== Saccharomyces cerevisiae Nucleolar pre-ribosomal-associated protein 2 (URB2) ==

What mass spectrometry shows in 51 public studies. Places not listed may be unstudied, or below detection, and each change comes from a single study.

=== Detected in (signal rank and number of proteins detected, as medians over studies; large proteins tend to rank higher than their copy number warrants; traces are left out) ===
cultured cells  #1600 of 3700 (45 studies, middle half 1300 to 1800)

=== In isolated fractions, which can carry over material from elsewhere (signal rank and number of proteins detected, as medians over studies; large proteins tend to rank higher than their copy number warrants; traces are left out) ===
cultured cells, chromatin  #350 of 4300 (2 studies, 250 to 460)
cultured cells, pellet fraction (high molecular weight complexes)  #160 of 830 (1 study)
cultured cells, carbonate-washed membranes  #310 of 2900 (1 study)
cultured cells, ribosomes  #300 of 1900 (1 study)
cultured cells, nucleus  #480 of 3400 (1 study)
cultured cells, crude membranes  #560 of 3500 (1 study)
cultured cells, 24,000 g pellet  #700 of 3400 (1 study)
cultured cells, ER membranes, Rtn1 immunoisolation  #480 of 1600 (1 study)
cultured cells, 78,000 g pellet  #700 of 2800 (1 study)
cultured cells, insoluble fraction  #780 of 3200 (1 study)
cultured cells, mitochondria  #840 of 3000 (1 study)
cultured cells, 12,000 g pellet  #990 of 3600 (1 study)

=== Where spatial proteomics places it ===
nucleus  yeast cells

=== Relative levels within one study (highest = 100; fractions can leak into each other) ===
fractions of cultured cells: ER membranes, Rtn1 immunoisolation 100, carbonate-washed membranes 93, crude membranes 53, whole 31
fractions of cultured cells: 24,000 g pellet 100, 78,000 g pellet 77, 12,000 g pellet 70, 6,000 g pellet 42, down to cytosol 10

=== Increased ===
2 h recovery vs YPE growth, wild type — Saccharomyces cerevisiae cells — 1.7-fold (n=3)

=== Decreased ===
tunicamycin (4 h) vs untreated, in rpn4 deletion cells — wild-type Saccharomyces cerevisiae cells grown in SCD medium — 1.5-fold (n=4)
nitrogen limitation (C/N 30) vs carbon limitation — Saccharomyces cerevisiae chemostat cultures at dilution rate 0.2 per hour — 1.6-fold (n=2)
nitrogen limitation (C/N 50) vs carbon limitation — Saccharomyces cerevisiae chemostat cultures at dilution rate 0.2 per hour — 2-fold (n=2)
nitrogen limitation (C/N 115) vs carbon limitation — Saccharomyces cerevisiae chemostat cultures at dilution rate 0.2 per hour — 2.5-fold (n=2)
Zeocin vs untreated, in wild-type cells — chromatin fraction of alpha-factor G1-arrested Saccharomyces cerevisiae cells — 1.8-fold (n=3)
37 °C for 60 min vs 25 °C, Hsf1-depleted Msn2/4-deleted cells — Saccharomyces cerevisiae cells — 1.8-fold (n=3)
heat stress (39 C) vs unstressed, supernatant fraction — high-speed sedimentation fractions of cross-linked lysate of Saccharomyces cerevisiae cells expressing Myc-tagged Tpk3 — 10-fold (n=3)
desiccated and rehydrated soluble fraction vs total lysate — clarified lysate of Saccharomyces cerevisiae BY4742 cells from log-phase culture — 1.7-fold (n=3)

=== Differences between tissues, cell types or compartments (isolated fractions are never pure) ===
pellet vs supernatant fraction, unstressed — high-speed sedimentation fractions of cross-linked lysate of Saccharomyces cerevisiae cells expressing Myc-tagged Tpk3 — 10-fold higher (n=3)